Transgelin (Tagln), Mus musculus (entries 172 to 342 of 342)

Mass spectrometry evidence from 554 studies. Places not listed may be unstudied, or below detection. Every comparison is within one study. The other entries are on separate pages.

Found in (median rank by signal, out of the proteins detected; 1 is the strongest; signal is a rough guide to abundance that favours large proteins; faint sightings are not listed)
gonadal white adipocytes  #2900 of 7600 (1 study)
blood myeloid cells  #2600 of 6000 (1 study)
Pfa1 cells  #2300 of 4100 (1 study)
dentate gyrus  #2500 of 4700 (1 study)
spermatogonia  #3300 of 7300 (1 study)
retina  #3200 of 6900 (2 studies, 2600 to 3800)
nucleus accumbens  #2900 of 5400 (1 study)
pancreatic epithelial cells  #3100 of 5400 (1 study)
MEF cells  #3100 of 5100 (1 study)
mIMCD3 cells  #3400 of 5400 (1 study)
calvaria  #3100 of 4600 (1 study)
spermatocytes  #3900 of 7000 (1 study)
neural stem cells  #3700 of 6000 (2 studies, 1500 to 6000)
B16-F10 cells  #4200 of 7400 (1 study)
splenic red pulp macrophages  #4100 of 6400 (1 study)
embryo  #4000 of 5700 (1 study)
CD8+ T cells  #5100 of 7700 (1 study)

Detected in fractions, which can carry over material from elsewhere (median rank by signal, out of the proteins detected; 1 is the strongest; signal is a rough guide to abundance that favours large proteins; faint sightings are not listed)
astrocytes, culture medium  #14 of 3400 (1 study)
brain microvessels, microvascular fragments  #39 of 9100 (1 study)
embryonic fibroblasts, cytoplasm  #20 of 2000 (1 study)
pancreatic stellate cells, culture medium  #8 of 260 (1 study)
embryonic fibroblasts, membranes  #36 of 3700 (1 study)
primary myoblasts, cytoplasm  #95 of 3800 (1 study)
lung, nuclear extract  #170 of 7400 (1 study)
lung, soluble fraction  #100 of 1900 (1 study)
urinary bladder, integral membranes  #100 of 1800 (1 study)
pancreas, peptide fraction (molecular weight cut-off filtrate)  #55 of 510 (1 study)
lung, insoluble fraction  #110 of 2000 (1 study)
fibroblasts, culture medium  #120 of 1900 (2 studies, 34 to 210)
epiblast stem cells, chromatin  #180 of 4000 (1 study)
dermal fibroblasts, culture medium  #76 of 510 (3 studies, 43 to 93)
kidney, nuclear extract  #310 of 7200 (1 study)
gastrocnemius muscle, soluble fraction  #270 of 4300 (1 study)
hepatic stellate cells, cytosol  #270 of 3100 (1 study)
cortical cultures, culture medium (Mus musculus with Human alphaherpesvirus 1)  #270 of 2600 (1 study)
blood serum, VLDL  #180 of 960 (1 study)
triceps brachii muscle, soluble fraction  #160 of 720 (1 study)
small intestine, extracellular vesicles  #180 of 900 (1 study)
embryonic fibroblasts, culture medium  #300 of 2300 (2 studies, 280 to 320)
hippocampus, cytosol  #580 of 7800 (1 study)
heart, mitochondria  #380 of 3000 (1 study)
prostate dorsolateral lobe, extracellular matrix  #240 of 1200 (1 study)
heart, membranes  #510 of 4900 (1 study)
cortical cultures, culture medium  #440 of 2500 (1 study)
GT1-7 cells, mitochondria  #520 of 3400 (1 study)
cerebral cortex, cytosol  #880 of 8200 (1 study)
embryonic stem cells, cytosol  #600 of 3300 (1 study)
GT1-7 cells, light organelle pellet  #640 of 3500 (1 study)
MC3T3-E1 cells, matrix vesicles  #480 of 1600 (1 study)
C2C12 cells, cytoplasm  #980 of 6900 (1 study)
stem cells, chromatin  #920 of 4600 (1 study)
hepatic stellate cells, membranes  #1000 of 3900 (1 study)
striatum, synaptosomes  #1600 of 7800 (1 study)
hippocampus, synaptosomes  #1700 of 8100 (1 study)
cerebral cortex, synaptosomes  #1900 of 8100 (1 study)
gonadal white adipocytes, culture medium  #1800 of 6900 (1 study)

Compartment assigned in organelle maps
cytoplasm  liver

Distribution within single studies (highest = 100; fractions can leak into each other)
left ventricle 100, right ventricle 73, right atrium 29, left atrium 16
podocytes 100, mesangial cells 2, glomerular endothelial cells 2
spleen 100, lung 88, heart 46, skeletal muscle 43, down to cerebellum 30
kidney 100, brain 39, liver 29
tendon 100, muscle-tendon junction 39, skeletal muscle 35
cultured microglia 100, microglia 58
kidney 100, brain 47, liver 36
stomach 100, large intestine 96, spleen 16, subcutaneous white adipose tissue 11, down to liver 1
sciatic nerve 100, paw skin 38, dorsal root ganglion 12, dorsal spinal cord 5
cerebellum 100, olfactory bulb 70, hippocampus 69, tectum 65, down to striatum 33

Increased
trametinib plus nintedanib (7 days) vs untreated — secreted proteins in concentrated culture supernatant of mouse 9091 pancreatic cancer cells — quantified only in 9091 day 7 (n=3)
day 15 vs day 13 — amniotic fluid of mouse fetuses — 4.7x (n=3)
4 weeks vs 1 week of age — brain of C57BL/6J mice — 2.5x (n=9)
Zbed6 knockout vs wild type — C2C12 mouse myoblast cells — 4.2x
T-cadherin siRNA vs control siRNA — C2C12 mouse myotubes — 2.2x (n=4)
C. rodentium-attached vs non-attached cells, wild-type infection at 6 dpi — EpCAM+ colonic epithelial cells sorted from distal colon of C57BL/6 mice — 4x (n=3)
C. rodentium-attached vs non-attached cells, CRM12 infection at 6 dpi — EpCAM+ colonic epithelial cells sorted from distal colon of C57BL/6 mice — 3.6x (n=3)
lysolecithin lesion at 7 dpi vs no injection — corpus callosum of mice — 3.5x (n=4)
lysolecithin lesion at 14 dpi vs no injection — corpus callosum of mice — 2.4x (n=5)
CLPP siRNA vs non-targeting control siRNA — mouse embryonic fibroblasts — 1.8x (n=4)
CLPP siRNA vs control, both treated with 1.5 mM IMT for 48 h — mouse embryonic fibroblasts — 1.8x (n=4)
72 h of epiblast-like cell induction vs untreated — mouse embryonic stem cells (E14TG2a) differentiated towards epiblast-like cells — quantified only in 72 h (n=4)
serum/LIF steady state vs 2iL ground state — mouse E14Tg2a embryonic stem cells — quantified only in SL steady state (n=3)
epiblast-like stem cells (72 h) vs 2iL ground state — mouse E14Tg2a embryonic stem cells — quantified only in EpiLSC (n=3)
2iL to serum/LIF for 7 days vs 2iL — mouse E14Tg2a embryonic stem cells — quantified only in SL day 7 (n=3)
Elp3 knockout vs control, both DMSO — mouse EPP2 pancreatic cancer cells with doxycycline-induced Cas9 — 4.6x (n=5)
Ctu1 knockout vs control, both with 50 nM rapamycin — mouse EPP2 pancreatic cancer cells with doxycycline-induced Cas9 — 2.1x (n=5)
50 nM rapamycin (40 h) vs DMSO in Ctu1 knockout cells — mouse EPP2 pancreatic cancer cells with doxycycline-induced Cas9 — 2.5x (n=5)
Rbm20 P635L knock-in vs wild type — NP-40 soluble fraction of left ventricles of 14-17 week old mice — 1.3x (n=6)
unilateral ureteral obstruction vs sham operation — kidney of adult mice — 6.1x (n=5)
Pkd1nl/nl vs wild type — extracted fraction of kidneys from mice — 2.9x (n=4)
liver-specific Uox knockout vs control — kidney of mice with hepatocyte-specific Uox deletion and control mice — 1.7x (n=6)
anti-THSD7A IgG vs control IgG, in wild-type mice — isolated glomeruli of mice — 2.3x (n=7)
CCl4 vs olive oil control — liver of male C57BL/6 mice — 2.2x (n=3)
hepatocyte Tsc1 knockout with RagA GTP vs wild type — livers of adult female mice after 24 h fasting — 1.7x (n=4)
hepatocyte-specific Atg7 knockout vs control — cytoplasmic fraction of livers from 3-month-old C57BL/6 mice — 5.2x
long-acting glucagon analogue vs vehicle, chow diet — liver of mice — 2.5x (n=4)
low arginine vs normal arginine medium, both with DMSO — mouse MBEC4 brain microvascular endothelial cells — 2.7x (n=3)
low arginine vs normal arginine medium, both with GCN2iB — mouse MBEC4 brain microvascular endothelial cells — 2.8x (n=3)
day 21 vs day 7 of osteogenic differentiation — matrix vesicles isolated from extracellular matrix of MC3T3-E1 mouse osteoblast cultures — 1.4x (n=3)
RNF185 shRNA knockdown vs empty pLKO vector control — mouse prostate cancer MPC3 cells — quantified only in RNF185 knockdown (n=3)
cycloheximide vs control — mouse NIH/3T3 fibroblasts — quantified only in Cycloheximide (n=4)
beta-cell Vps41 knockout vs floxed control — pancreatic islets of female mice — 3.2x (n=3)
14-week-old vs 4-week-old females — sciatic nerve of C57BL/6J mice — 1.8x (n=3)
4 weeks vs 1 week of age — spleen of C57BL/6J mice — 1.5x (n=10)

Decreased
day 17 vs day 15 — amniotic fluid of mouse fetuses — 4.6x (n=3)
day 17 vs day 11 — amniotic fluid of mouse fetuses — 41x (n=3)
high-fat diet vs normal chow diet — aorta arch of adult male Ldlr-/- mice — 1.6x (n=5)
angiotensin II infusion vs saline — aorta segments of adult male Apoe-/- mice — 2.9x (n=48)
angiotensin II infusion vs saline — aorta segments of adult male Ldlr-/- mice — 2.3x (n=48)
high-fat diet vs regular chow diet, 6 months — aorta of Ldlr-deficient mice — 2.4x (n=4)
unstable plaque vs healthy plaque-free artery — carotid artery and aortic vessel segments of ApoE-/- C57BL/6J mice on a high-fat diet after tandem stenosis surgery — 3.3x (n=8)
neonatal vs normal-hearing adult — cochleae of male BALB/c mice vs cochleae of adult male BALB/c mice — 3.8x (n=3)
EGF + bFGF vs bFGF alone (10-day culture) — astrocytes cultured from postnatal cerebral cortex of C57BL/6J mice — 2x (n=4)
CYLD-deficient vs wild-type, day 3 of reprogramming — mouse embryonic fibroblasts and early iPSC colonies during reprogramming with Yamanaka factors — 1.6x (n=3)
CYLD-deficient vs wild-type, day 4 of reprogramming — mouse embryonic fibroblasts and early iPSC colonies during reprogramming with Yamanaka factors — 4.7x (n=3)
day 3 vs day 0 of reprogramming, wild-type — mouse embryonic fibroblasts and early iPSC colonies during reprogramming with Yamanaka factors — 6.1x (n=3)
day 3 vs day 0 of reprogramming, CYLD-deficient — mouse embryonic fibroblasts and early iPSC colonies during reprogramming with Yamanaka factors — 2.4x (n=3)
Clpp knockout vs control, both with non-targeting siRNA — immortalized mouse embryonic fibroblasts — 1.7x (n=3)
Lonp1 siRNA knockdown (48 h) vs non-targeting siRNA — immortalized mouse embryonic fibroblasts — 3.1x (n=3)
Clpp knockout plus Lonp1 knockdown vs control — immortalized mouse embryonic fibroblasts — 3.8x (n=3)
Lonp1 siRNA knockdown vs non-targeting siRNA, both in Clpp knockout cells — immortalized mouse embryonic fibroblasts — 2.2x (n=3)
hypoxia (2% O2, 7 days) vs normoxia (20% O2) — mouse E14 embryonic stem cells cultured without feeders — 2.4x (n=2)
4 weeks high-fat diet then 4 weeks chow vs 8 weeks regular chow — epididymal visceral white adipose tissue of mice — 2.2x (n=5)
48 h vs 0 h — mouse embryonic stem cell-derived gastruloids — 80x (n=3)
72 h vs 0 h — mouse embryonic stem cell-derived gastruloids — 96x (n=3)
96 h vs 0 h — mouse embryonic stem cell-derived gastruloids — 50x (n=3)
120 h vs 0 h — mouse embryonic stem cell-derived gastruloids — 96x (n=3)
Ssbp1 knockout vs control — ultrapure mitochondria isolated from hearts of 17-week-old mice — 2.4x (n=5)
cardiac-specific Cox10 knockout vs wild type — heart of young mice — 1.6x (n=5)
CMTR1 conditional knockout (Emx1-Cre) vs wild type — hippocampus of 10-week-old male mice — 1.5x (n=4)
hypoxia (10% O2) 48 h vs normoxia — mouse HL-1 cardiomyocyte cells — 2.2x (n=3)
wild-type Citrobacter rodentium infection vs uninfected — intestinal epithelial cells isolated from the colon of mice — 2.1x (n=2)
Foxn1 overexpression vs GFP control, both in normoxia — cultured mouse keratinocytes co-cultured with dermal fibroblasts — 1.9x
NPLC0393 vs no NPLC0393, both with CCl4 — liver of male C57BL/6 mice — 1.7x (n=3)
lanifibranor (30 mg/kg, 21 days) vs vehicle — liver of female Lal-/- (lysosomal acid lipase-deficient) mice — 2x (n=4)
450 mOsm/l medium vs 350 mOsm/l control, both at 37 °C — quiescent primary lung fibroblasts from mice, grown to confluence in culture — 1.4x (n=2)
32 °C vs 37 °C, both in 350 mOsm/l medium — quiescent primary lung fibroblasts from mice, grown to confluence in culture — 1.5x (n=2)
osmotic stress (sucrose 450 mosm/L, 24 h) vs control medium, both mock transfected — mouse embryonic fibroblast (MEF) cells — 2.3x (n=5)
osmotic stress (sucrose 450 mosm/L, 24 h) vs control medium, both Bpgm knockdown — mouse embryonic fibroblast (MEF) cells — 2.7x (n=5)
APP NL-G-F knock-in vs wild type, 6 months old — CD11b-positive microglia isolated from cerebrum of mice — 2.3x (n=3)
APP NL-G-F knock-in vs wild type, 12 months old — CD11b-positive microglia isolated from cerebrum of mice — 2x (n=3)
Mettl9 knockout vs wild type — neural stem cells differentiated in culture from mouse E14 embryonic stem cells — 1.5x (n=3)
Erk1 R84H vs wild-type Erk1, day 3 — NIH3T3 mouse fibroblast stable clones expressing human Erk1 — 2.4x (n=3)
day 3 vs day 1 after plating, wild-type Erk1 — NIH3T3 mouse fibroblast stable clones expressing human Erk1 — 4x (n=3)
day 3 vs day 1 after plating, Erk1 R84S — NIH3T3 mouse fibroblast stable clones expressing human Erk1 — 5.8x (n=3)
day 3 vs day 1 after plating, Erk1 R84H — NIH3T3 mouse fibroblast stable clones expressing human Erk1 — 5.7x (n=3)
24 h 2D culture of primary hepatocytes vs whole liver — primary hepatocytes isolated from liver of adult male C57BL/6NTac mice and 2D-cultured vs liver of adult male C57BL/6NTac mice — quantified only in Liver (n=8)
imiquimod with vehicle gel vs vehicle gel only — back skin of adult mice — 2.1x (n=6)
zygotene vs leptotene spermatocytes — sorted male germ cells from mouse testis — 2.8x (n=3)

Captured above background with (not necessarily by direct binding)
PSD95 intrabody-TurboID vs control TurboID, AppNL-G-F mice, 6 months — biotinylated proteins captured from hippocampal CA1 pyramidal neurons of mice — quantified only in APP 6m PSD95 (n=4)
MCM2-TurboID pull-down vs control — streptavidin pull-downs of biotinylated proteins from S-phase synchronized mouse NIH3T3 cells — 13x (n=2)
POLE3-TurboID pull-down vs control — streptavidin pull-downs of biotinylated proteins from S-phase synchronized mouse NIH3T3 cells — 16x (n=2)
POLE4-TurboID pull-down vs control — streptavidin pull-downs of biotinylated proteins from S-phase synchronized mouse NIH3T3 cells — 5.1x (n=2)

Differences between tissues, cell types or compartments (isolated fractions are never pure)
isolated brain endothelial cells vs full brain tissue — Mus musculus — 7x higher (n=4)
cerebellum vs frontal cortex — Mus musculus — 1.6x higher (n=8)
GFP-positive interneurons vs GFP-negative cells, both sham — Mus musculus — 3x lower (n=6)
cTECs vs mTECs — Mus musculus — 1.5x lower (n=3)
distal vs proximal colon epithelium — Mus musculus — 1.7x higher (n=4)
dorsal spinal cord vs dorsal root ganglia — Mus musculus — 2.4x lower (n=6)
kidney vs brain — Mus musculus — 2.5x higher (n=2)
kidney vs brain — Mus musculus — 2.1x higher (n=2)
kidney vs liver, ZT4 — Mus musculus nuclear extract — 32x higher (n=3)
kidney vs liver, ZT7 — Mus musculus nuclear extract — 13x higher (n=3)
left atrium vs left ventricle — heart tissue of mice — 5.9x lower (n=3)
liver vs brain — Mus musculus — 1.3x lower (n=2)
lung vs kidney — Mus musculus — quantified only in lung (n=3)
lung vs liver, ZT7 — Mus musculus nuclear extract — 21x higher (n=3)
lung vs liver, ZT10 — Mus musculus nuclear extract — 7.9x higher (n=3)
podocytes vs endothelial cells — Mus musculus — 30x higher (n=5)
right atrium vs right ventricle — heart tissue of mice — 2.6x lower (n=3)
epithelial cell-enriched fraction vs whole jejunum tissue — Mus musculus — 19x lower (n=9)
tendon vs central muscle — soleus muscle of mice, dissected into parts — 2.6x higher (n=4)
tendon vs muscle-tendon junction — soleus muscle of mice, dissected into parts — 2.7x higher (n=4)